Title: Streptomyces coelicolor SCO0682 Uncharacterized protein

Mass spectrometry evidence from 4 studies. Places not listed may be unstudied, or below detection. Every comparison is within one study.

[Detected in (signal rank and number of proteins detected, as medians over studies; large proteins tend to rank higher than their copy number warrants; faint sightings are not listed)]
• cultured cells; #640 of 1900 (4 studies, 280 to 1100)

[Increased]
• 41 h vs 29 h after inoculation (after vs before phosphate depletion), in mycelium of Streptomyces coelicolor M145 from batch fermentations: 1.5x (n=3)
• 65 h vs 33 h after inoculation (after vs before phosphate depletion), in mycelium of Streptomyces coelicolor M1152 from batch fermentations: 1.9x (n=3)

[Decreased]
• strain 9H1A vs wild type, in Streptomyces coelicolor colonies grown on SFM agar: 2.7x (n=3)